**Mus musculus Cdc42bpg Serine/threonine-protein kinase MRCK gamma [Q80UW5]**

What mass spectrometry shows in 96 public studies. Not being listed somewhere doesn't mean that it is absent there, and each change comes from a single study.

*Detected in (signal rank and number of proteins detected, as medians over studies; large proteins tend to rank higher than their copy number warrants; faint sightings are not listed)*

frontal cortex: rank 210 of 4200 (1 study)
podocytes: rank 740 of 7400 (1 study)
cancer-associated fibroblasts: rank 1400 of 5500 (1 study)
lung: rank 1600 of 5700 (18 studies, middle half 1400 to 1900)
small intestine: rank 1800 of 6000 (2 studies, 160 to 3400)
lung tumor: rank 1800 of 5500 (1 study)
femur: rank 1900 of 6200 (1 study)
colon epithelium (Mus musculus with Citrobacter rodentium): rank 1900 of 6300 (1 study)
pelvis: rank 1900 of 6100 (1 study)
forearm bone: rank 2100 of 6400 (1 study)
colon epithelial cells: rank 2400 of 6800 (3 studies, 1700 to 2900)
MIN6 cells: rank 2600 of 8300 (1 study)
glomeruli: rank 2900 of 9700 (1 study)
pancreatic islets: rank 3000 of 8400 (3 studies, 2900 to 3600)
distal colon: rank 2500 of 6000 (1 study)
proximal colon: rank 2600 of 5900 (1 study)
mammary tumor cells: rank 1800 of 2700 (1 study)
mIMCD3 cells: rank 2600 of 5400 (1 study)
reprogrammed hepatocytes: rank 2200 of 3800 (1 study)
embryonic stem cells: rank 3000 of 7200 (7 studies, 1800 to 5400)
submandibular gland: rank 2300 of 3900 (1 study)
NCU10K cells: rank 2200 of 3600 (1 study)
calvaria: rank 2600 of 4600 (1 study)
ileum: rank 3000 of 6100 (1 study)
calvarial osteoblasts: rank 2700 of 4800 (1 study)
alveolar type 2 cells: rank 2400 of 3700 (1 study)
LM3 cells: rank 3000 of 5800 (1 study)
sublingual gland: rank 2500 of 3900 (1 study)
paw skin: rank 3400 of 6900 (2 studies, 3300 to 3500)
retina: rank 3500 of 7300 (1 study)
NIH-3T3 cells: rank 3100 of 5700 (1 study)
B16-F10 cells: rank 3600 of 7400 (1 study)
muscle stem cells: rank 3500 of 6900 (1 study)
lung fibroblasts: rank 3600 of 7100 (1 study)
MH22a cells: rank 3400 of 6300 (1 study)
subcutaneous adipose tissue: rank 4100 of 8700 (1 study)
visceral adipose tissue: rank 4200 of 8700 (1 study)
liver: rank 3600 of 6200 (6 studies, 2700 to 4900)
spleen: rank 3800 of 6600 (3 studies, 1900 to 4700)
pancreas: rank 4000 of 7000 (3 studies, 730 to 5100)
stomach: rank 4200 of 7400 (2 studies, 3300 to 5000)
large intestine: rank 4200 of 7300 (1 study)
kidney tubules: rank 4000 of 6600 (1 study)
CD8+ T cells: rank 4300 of 7700 (2 studies, 3400 to 5300)
intestinal epithelial cells: rank 4300 of 7300 (1 study)
bone marrow: rank 4000 of 6200 (1 study)
kidney: rank 4000 of 6000 (9 studies, middle half 2600 to 4100)
small cell lung cancer cells: rank 3900 of 5700 (1 study)
Hepa 1-6 cells: rank 4600 of 7800 (1 study)
embryonic fibroblasts: rank 4900 of 8800 (3 studies, 1700 to 5100)
gonadal adipose tissue: rank 4200 of 6400 (1 study)
brown adipose tissue: rank 4900 of 7900 (1 study)
MutuDC cells: rank 4400 of 6400 (1 study)
bone marrow-derived macrophages: rank 4900 of 7800 (1 study)
intestine: rank 4900 of 7800 (2 studies, 4500 to 5300)
blood progenitor cells: rank 5300 of 8300 (1 study)
colon: rank 5300 of 8200 (4 studies, 2200 to 6400)
kidney glomerulus: rank 5600 of 8800 (1 study)
striatum: rank 5400 of 7800 (1 study)
fibroblasts: rank 5500 of 7900 (1 study)

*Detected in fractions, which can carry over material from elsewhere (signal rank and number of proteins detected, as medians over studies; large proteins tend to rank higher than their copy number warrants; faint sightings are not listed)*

lung, nuclear extract: rank 1800 of 7400 (1 study)

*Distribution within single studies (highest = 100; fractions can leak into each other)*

lung 100, stomach 30, small intestine 26, spleen 25, down to liver 16

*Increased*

mouse CCE embryonic stem cells; Lsd1 knockout vs wild type: 1.4× (n=4)
mouse kidney medullary (KM) cells; ethanol vs untreated, in wild-type cells: 4.2× (n=3)
mouse kidney medullary (KM) cells; ethanol vs untreated, in Bbs4 knockout cells: 2.1× (n=3)
cytoplasmic fraction of livers from 3-month-old C57BL/6 mice; hepatocyte-specific Atg7 knockout vs control: 3.4×
mouse mammary tumour cells with a conditional p38a (Mapk14) allele, SILAC-labelled cultures; p38a deletion (4-hydroxytamoxifen) vs ethanol vehicle: 1.5× (n=7)
mouse MBEC4 brain microvascular endothelial cells; GCN2iB vs DMSO, in low arginine medium: 1.7× (n=3)

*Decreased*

EpCAM+ colonic epithelial cells sorted from distal colon of C57BL/6 mice; wild-type C. rodentium-attached cells (6 dpi) vs uninfected: 1.5× (n=3)
EpCAM+ colonic epithelial cells sorted from distal colon of C57BL/6 mice; CRM12 C. rodentium-attached cells (6 dpi) vs uninfected: 1.3× (n=3)
mouse embryonic fibroblasts and early iPSC colonies during reprogramming with Yamanaka factors; CYLD-deficient vs wild-type, day 3 of reprogramming: 1.6× (n=3)
mouse CCE embryonic stem cells; wild-type LSD1 rescue vs Lsd1 knockout: 1.3× (n=4)
mouse CCE embryonic stem cells; catalytic-mutant LSD1 (A540E/K662A) rescue vs Lsd1 knockout: 1.4× (n=4)
mouse embryonic stem cell-derived gastruloids; 96 h vs 0 h: 1.6× (n=3)
mouse embryonic stem cell-derived gastruloids; 120 h vs 0 h: quantified only in 0 h (n=3)
cytoplasmic fraction of livers from 3-month-old C57BL/6 mice; p62 T352A knock-in vs p62 wild type, both with hepatocyte Atg7 knockout: 3.7×
lung tissue of mice; bleomycin-induced fibrosis at day 28 vs healthy day 0: 1.6× (n=4)
sorted male germ cells from mouse testis; zygotene vs leptotene spermatocytes: 2.1× (n=3)

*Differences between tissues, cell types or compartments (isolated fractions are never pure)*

Mus musculus; kidney vs brain: 1.6× higher (n=2)
Mus musculus nuclear extract; kidney vs liver, ZT7: 2.3× higher (n=3)
Mus musculus nuclear extract; kidney vs liver, ZT10: 3× higher (n=3)
Mus musculus nuclear extract; lung vs liver, ZT7: 9.1× higher (n=3)
Mus musculus nuclear extract; lung vs liver, ZT10: 16× higher (n=3)

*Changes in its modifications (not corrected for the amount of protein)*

S1481 phosphorylation (Q80UW5): ULK1/ULK2 double knockout mouse embryonic fibroblasts; human ULK1 re-expression vs vector control, both starved in HBSS: 2.1× higher (n=5)